Title: TST (Thiosulfate sulfurtransferase), Homo sapiens (entries 1 to 239 of 957)

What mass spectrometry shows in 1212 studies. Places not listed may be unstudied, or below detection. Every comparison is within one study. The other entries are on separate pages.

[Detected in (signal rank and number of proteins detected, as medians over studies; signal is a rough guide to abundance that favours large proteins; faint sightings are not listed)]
- primary hepatocytes  no. 68 of 4900 (3 studies, 52 to 77)
- hepatocyte spheroids  no. 60 of 3200 (3 studies, 37 to 72)
- hepatocytes  no. 71 of 3500 (7 studies, 47 to 240)
- liver  no. 88 of 4700 (21 studies, middle half 53 to 170)
- patient-derived tumoroids  no. 120 of 6600 (1 study)
- HepaRG cells  no. 77 of 2200 (3 studies, 53 to 79)
- jejunal enterocytes  no. 130 of 6200 (1 study)
- enteroids  no. 130 of 6300 (1 study)
- kidney tubules  no. 130 of 5000 (1 study)
- jejunal enteroids  no. 170 of 6700 (1 study)
- colon goblet cells  no. 170 of 6800 (1 study)
- kidney tubulointerstitium  no. 190 of 6800 (1 study)
- jejunal mucosa  no. 190 of 6400 (1 study)
- intestinal organoid monolayers (Homo sapiens with microbial community)  no. 190 of 6300 (1 study)
- skin tumor  no. 200 of 6500 (1 study)
- occipital artery  no. 160 of 4200 (1 study)
- liver spheroids  no. 160 of 3700 (2 studies, 140 to 170)
- ileal surface epithelium  no. 84 of 1100 (1 study)
- intestinal epithelial cell monolayers  no. 220 of 5500 (1 study)
- cultured adipocytes  no. 230 of 6000 (1 study)
- colon mucosa  no. 180 of 3700 (4 studies, 100 to 280)
- kidney cortex  no. 220 of 4600 (2 studies, 170 to 260)
- adrenal gland  no. 260 of 6300 (3 studies, 120 to 270)
- NUGC cells  no. 170 of 2200 (1 study)
- NUGC-4 cells  no. 170 of 2300 (1 study)
- colorectal adenoma  no. 260 of 5200 (2 studies, 210 to 310)
- kidney  no. 190 of 2700 (10 studies, middle half 150 to 260)
- liver metastasis  no. 310 of 7000 (1 study)
- Huh7 xenograft tumor (Homo sapiens with Mus musculus)  no. 260 of 4400 (1 study)
- induced hepatocytes  no. 300 of 5900 (1 study)
- pheochromocytoma cells  no. 240 of 3600 (1 study)
- small intestine epithelium  no. 120 of 890 (1 study)
- ileum  no. 250 of 3500 (1 study)
- ascending colon  no. 210 of 2300 (1 study)
- colon  no. 300 of 4300 (8 studies, middle half 260 to 390)
- prostate cancer organoids  no. 390 of 7100 (1 study)
- colorectal tumor  no. 300 of 4000 (5 studies, 230 to 530)
- KM12C cells  no. 400 of 6800 (1 study)
- SW1463 cells  no. 460 of 8600 (1 study)
- rectal cancer  no. 320 of 4000 (1 study)
- transplanted colon organoids  no. 350 of 4700 (1 study)
- metastatic pancreatic ductal adenocarcinoma tumor  no. 440 of 7000 (1 study)
- gastric tumor tissue  no. 230 of 1500 (1 study)
- choroid plexus organoids  no. 470 of 6300 (1 study)
- temporal artery  no. 390 of 4200 (1 study)
- right ventricle myocardium  no. 310 of 2600 (1 study)
- colorectal cancer organoids  no. 410 of 4600 (4 studies, 50 to 1200)
- HepAD38 cells  no. 430 of 4400 (1 study)
- OE19 cells  no. 370 of 3200 (1 study)
- LS180 cells  no. 690 of 11000 (1 study)
- pancreatic tumor epithelium  no. 370 of 3200 (1 study)
- interventricular septum  no. 490 of 5400 (1 study)
- bile duct  no. 350 of 2800 (2 studies, 300 to 400)
- colon organoids  no. 400 of 3300 (3 studies, 300 to 540)
- KM12SM cells  no. 570 of 6700 (1 study)
- left ventricle  no. 500 of 5000 (5 studies, 430 to 1100)
- soleus muscle  no. 490 of 4700 (2 studies, 420 to 560)
- tubulointerstitium  no. 260 of 1300 (1 study)
- hepatocyte-like cells  no. 420 of 3300 (1 study)
- pancreatic duct-like organoids  no. 540 of 5200 (2 studies, 500 to 570)
- left ventricle myocardium  no. 390 of 2700 (2 studies, 360 to 430)
- lung adenocarcinoma cells  no. 580 of 5600 (3 studies, 460 to 800)
- platelets  no. 460 of 3100 (7 studies, 290 to 1100)
- stem cell-derived islets  no. 560 of 4700 (1 study)
- C3A cells  no. 500 of 3400 (1 study)
- pancreas  no. 510 of 3600 (6 studies, 460 to 700)
- AsPC-1 cells  no. 550 of 4000 (3 studies, 380 to 610)
- heart  no. 460 of 2800 (5 studies, 350 to 710)
- AML cells  no. 700 of 6000 (3 studies, 480 to 1000)
- duodenum  no. 330 of 1300 (2 studies, 280 to 380)
- right atrium  no. 660 of 5200 (2 studies, 520 to 810)
- thoracic aorta  no. 760 of 6800 (1 study)
- LS1034 cells  no. 820 of 7900 (1 study)
- type 1 skeletal muscle fibers  no. 410 of 1900 (1 study)
- PEO1 cells  no. 770 of 6300 (1 study)
- A549-ACE2 cells (Homo sapiens with Severe acute respiratory syndrome-related coronavirus)  no. 740 of 5700 (1 study)
- left atrium  no. 710 of 5300 (1 study)
- amniotic fluid cells  no. 520 of 2700 (1 study)
- hepatic stellate cells  no. 800 of 6400 (1 study)
- KYSE-270 cells  no. 920 of 8300 (1 study)
- proximal colon  no. 400 of 1600 (1 study)
- oral squamous cell carcinoma  no. 690 of 4600 (1 study)
- terminal ileum  no. 400 of 1500 (1 study)
- adipocytes  no. 630 of 3700 (2 studies, 520 to 740)
- exocrine pancreas  no. 800 of 5800 (2 studies, 790 to 800)
- heart left ventricle  no. 580 of 3100 (5 studies, 420 to 1700)
- KM12L4a cells  no. 790 of 5600 (1 study)
- kidney organoids  no. 660 of 3800 (2 studies, 600 to 720)
- valve interstitial cells  no. 950 of 7600 (1 study)
- VL-17A cells  no. 860 of 6100 (1 study)
- ovarian carcinoma  no. 740 of 4400 (1 study)
- intestine  no. 540 of 2400 (2 studies, 190 to 890)
- endothelial colony forming cells  no. 1000 of 8300 (1 study)
- HT-29 cells  no. 960 of 7100 (6 studies, 590 to 2100)
- Flp-In T-REx 293 cells  no. 1000 of 8300 (1 study)
- AML blasts  no. 880 of 5800 (2 studies, 580 to 1200)
- brain  no. 790 of 4700 (5 studies, 470 to 2000)
- SU.86.86 cells  no. 1000 of 7900 (1 study)
- Calu-3 cells  no. 1000 of 7400 (2 studies, 900 to 1100)
- blood platelets  no. 520 of 1900 (3 studies, 330 to 560)
- GP2d cells  no. 930 of 6200 (1 study)
- distal colon  no. 470 of 1600 (1 study)
- astrocytes (Homo sapiens with Human immunodeficiency virus 1 with Severe acute respiratory syndrome coronavirus 2)  no. 890 of 5600 (1 study)
- brainstem  no. 760 of 4000 (1 study)
- placenta barrier model  no. 1000 of 7000 (1 study)
- exocrine pancreas parenchyma  no. 590 of 2500 (1 study)
- Huh1 cells  no. 920 of 5900 (2 studies, 790 to 1000)
- Huh7 cells (Homo sapiens with MERS coronavirus)  no. 1000 of 6900 (1 study)
- myocardium  no. 640 of 2800 (1 study)
- hepatic progenitor cells  no. 700 of 3400 (1 study)
- nasal epithelium ALI culture (Homo sapiens with Severe acute respiratory syndrome coronavirus 2)  no. 800 of 4300 (1 study)
- ovarian tumor  no. 1000 of 7300 (3 studies, 850 to 1400)
- cholangiocytes  no. 1100 of 7500 (1 study)
- adrenal medulla  no. 610 of 2400 (1 study)
- type 2 skeletal muscle fibers  no. 550 of 1900 (1 study)
- teratoma  no. 730 of 3400 (1 study)
- aortic smooth muscle cells  no. 910 of 5300 (1 study)
- nasal epithelium ALI culture  no. 830 of 4300 (1 study)
- iPSC-derived microglia  no. 880 of 4800 (4 studies, 570 to 1800)
- liver sinusoidal endothelial cells  no. 1100 of 6800 (1 study)
- endometrium  no. 810 of 4000 (1 study)
- leukemic stem/progenitor cells  no. 1100 of 7800 (1 study)
- thrombus  no. 540 of 1800 (2 studies, 530 to 560)
- hESC-derived organoids  no. 1100 of 7200 (1 study)
- esophageal epithelium  no. 650 of 2500 (1 study)
- cardiac organoids  no. 940 of 5200 (2 studies, 780 to 1100)
- esophagus  no. 760 of 3400 (5 studies, 540 to 1100)
- right atrial appendage  no. 820 of 3900 (1 study)
- liver microtissues  no. 470 of 1300 (1 study)
- iPSC-derived cardiac cells  no. 1100 of 6800 (1 study)
- peripheral blood AML blasts  no. 970 of 5500 (1 study)
- gastric cancer cell lines  no. 1100 of 7500 (1 study)
- subcutaneous adipose tissue  no. 730 of 3100 (4 studies, 660 to 1200)
- granulosa cells  no. 830 of 4000 (4 studies, 740 to 930)
- HepG2 cells  no. 1000 of 5800 (21 studies, middle half 760 to 1100)
- proximal tubular epithelial cells  no. 1100 of 6400 (1 study)
- blood outgrowth endothelial cells  no. 1200 of 8300 (1 study)
- anterior lens capsule  no. 980 of 5500 (1 study)
- Calu-3 cells (Homo sapiens with Severe acute respiratory syndrome coronavirus 2)  no. 1100 of 7400 (4 studies, 820 to 2600)
- astrocytes (Homo sapiens with Severe acute respiratory syndrome coronavirus 2)  no. 1000 of 5600 (1 study)
- skin organoid epidermis  no. 1100 of 7100 (1 study)
- air-liquid interface bronchial epithelial cultures (Homo sapiens with Rhinovirus C)  no. 590 of 1900 (1 study)
- Huh-7 Lunet cells  no. 700 of 2700 (1 study)
- bone marrow reticulocytes  no. 570 of 1700 (1 study)
- Huh7 cells  no. 1200 of 7300 (10 studies, middle half 990 to 1500)
- LNCaP cells  no. 960 of 5000 (8 studies, middle half 850 to 1300)
- pelvis  no. 1000 of 5400 (1 study)
- pluripotent stem cells  no. 1000 of 5600 (1 study)
- A549 cells (Homo sapiens with Influenza A virus)  no. 1200 of 7100 (4 studies, 1000 to 1600)
- A549-ACE2 cells (Homo sapiens with Severe acute respiratory syndrome coronavirus 2)  no. 1000 of 5700 (3 studies, 800 to 1700)
- A549-ACE2 cells  no. 1100 of 5700 (3 studies, 760 to 1700)
- medulla oblongata  no. 760 of 2900 (1 study)
- lung tumor  no. 970 of 4700 (5 studies, 740 to 1200)
- honeycomb cyst airway  no. 850 of 3500 (1 study)
- substantia nigra  no. 1000 of 5000 (2 studies, 790 to 1200)
- hCMEC/D3 cells  no. 1100 of 5500 (2 studies, 570 to 1600)
- GSC456 glioblastoma stem cells  no. 1200 of 7000 (1 study)
- ERα-CALUX cells  no. 1000 of 4700 (1 study)
- brown adipocytes  no. 810 of 3100 (1 study)
- iPSC-derived endothelial cells  no. 1200 of 6700 (1 study)
- OE33 cells  no. 990 of 4600 (2 studies, 780 to 1200)
- liver endothelial cells  no. 1400 of 8400 (1 study)
- KM12 cells  no. 1100 of 5500 (2 studies, 810 to 1400)
- ML-2 cells  no. 1100 of 5800 (1 study)
- brain microvascular endothelial cells  no. 1000 of 4900 (5 studies, 520 to 1300)
- microglia  no. 1300 of 7200 (1 study)
- peripheral blood leukocytes  no. 950 of 4100 (1 study)
- monocytes (Homo sapiens with Zika virus)  no. 800 of 2800 (1 study)
- entorhinal cortex  no. 1000 of 4800 (1 study)
- organotypic epidermis  no. 1200 of 6700 (1 study)
- A549 cells  no. 1200 of 6200 (29 studies, middle half 940 to 1700)
- NCI-H1975 cells  no. 1100 of 5500 (2 studies, 880 to 1400)
- bile  no. 690 of 2000 (2 studies, 640 to 750)
- cardiac endothelial cells  no. 1400 of 8400 (1 study)
- vertebra  no. 1200 of 5700 (1 study)
- iPSC-derived astrocytes  no. 1300 of 6800 (4 studies, 1100 to 1600)
- MKN45 cells  no. 760 of 2400 (1 study)
- H1944 cells  no. 800 of 2700 (1 study)
- skeletal muscle fibers  no. 770 of 2400 (5 studies, 510 to 940)
- skeletal muscle  no. 720 of 2100 (17 studies, middle half 520 to 840)
- VCaP cells  no. 1200 of 6300 (2 studies)
- vagina (microbial community with Homo sapiens)  no. 360 of 520 (1 study)
- prostate  no. 1100 of 4700 (2 studies, 770 to 1400)
- left atrial appendage  no. 740 of 2200 (1 study)
- SW620 cells  no. 1100 of 5000 (6 studies, 640 to 1800)
- DLD-1 cells  no. 1000 of 4200 (8 studies, middle half 760 to 1200)
- MOLM-13 cells  no. 1100 of 4800 (4 studies, 1000 to 1400)
- pancreatic tumor  no. 1100 of 5100 (4 studies, 640 to 1600)
- lung endothelial cells  no. 1500 of 8500 (1 study)
- IMR-90 cells  no. 1400 of 7500 (1 study)
- Caco-2 cells  no. 1100 of 4900 (6 studies, 430 to 2000)
- perirhinal cortex  no. 1100 of 4900 (1 study)
- small airway  no. 840 of 2600 (1 study)
- white matter  no. 980 of 3600 (3 studies, 940 to 1700)
- Huh7 cells (Homo sapiens with SARS coronavirus)  no. 1300 of 6500 (1 study)
- bone marrow  no. 1000 of 3800 (2 studies, 870 to 1200)
- limbal epithelial stem cells  no. 1000 of 4100 (1 study)
- cerebellar cortex  no. 630 of 1500 (1 study)
- iPSC-derived retinal pigment epithelium  no. 1400 of 7600 (1 study)
- peripheral blood leukemia cells  no. 1200 of 5600 (3 studies, 1100 to 1400)
- breast tumor  no. 1100 of 4100 (7 studies, 240 to 1500)
- visceral adipose tissue  no. 790 of 2300 (3 studies, 620 to 1100)
- SW48 cells  no. 970 of 3400 (1 study)
- MUTZ-3 cells  no. 1100 of 4200 (1 study)
- olfactory bulb  no. 920 of 3000 (2 studies, 800 to 1000)
- Huh7 cells (Homo sapiens with Dengue virus)  no. 710 of 1800 (1 study)
- iPSC-derived cardiomyocytes  no. 1300 of 6000 (7 studies, 940 to 1600)
- HCCLM3 cells  no. 1300 of 5800 (1 study)
- hTERT-BJ-5ta fibroblasts  no. 800 of 2300 (1 study)
- cerebral cortex  no. 1200 of 5500 (5 studies, 1000 to 1700)
- lung  no. 980 of 3400 (9 studies, middle half 830 to 1200)
- Caco-2 cells (Homo sapiens with Severe acute respiratory syndrome coronavirus 2)  no. 1200 of 5100 (4 studies, 850 to 2000)
- MDA-MB-468 cells  no. 1200 of 5400 (4 studies, 730 to 1900)
- CA1 region of hippocampus  no. 1200 of 5300 (1 study)
- lung microvascular endothelial cells  no. 1200 of 4600 (1 study)
- U937 cells  no. 1300 of 5400 (6 studies, 1100 to 3200)
- muscle-tendon tissue  no. 940 of 3000 (1 study)
- CD34+ bone marrow cells  no. 1100 of 4100 (1 study)
- tonsil  no. 1200 of 5000 (1 study)
- mobilized peripheral blood CD34+ cells  no. 1600 of 8300 (1 study)
- LNCaP AI cells  no. 1400 of 6700 (1 study)
- DKFZ-BT40 cells  no. 1300 of 5600 (1 study)
- kidney endothelial cells  no. 1600 of 8500 (1 study)
- MV4-11 cells  no. 1400 of 6300 (6 studies, 1000 to 2600)
- prostate cancer cells  no. 1600 of 8400 (2 studies, 1500 to 1700)
- lung airway cells  no. 680 of 1500 (1 study)
- high-grade glioma  no. 1000 of 3500 (2 studies, 1000 to 1100)
- A549 cells (Homo sapiens with Influenza B virus)  no. 1300 of 5300 (1 study)
- telencephalic organoids  no. 1400 of 5900 (1 study)
- nasal mucosa  no. 1100 of 4000 (1 study)
- NCI-H929 cells  no. 1700 of 8500 (1 study)
- MCF7 cells  no. 1200 of 4400 (32 studies, middle half 920 to 1400)
- stem cell-derived cardiomyocyte aggregates  no. 1100 of 4000 (1 study)
- HUVEC  no. 1500 of 6500 (5 studies, 1200 to 1900)
- EBC-1 cells  no. 1500 of 7100 (1 study)
- HPAF-II cells  no. 1100 of 3800 (2 studies, 1000 to 1200)
- glomeruli  no. 1100 of 4000 (2 studies, 1000 to 1300)
- RT-112 cells  no. 920 of 2600 (1 study)
- NCM460 cells  no. 670 of 1300 (1 study)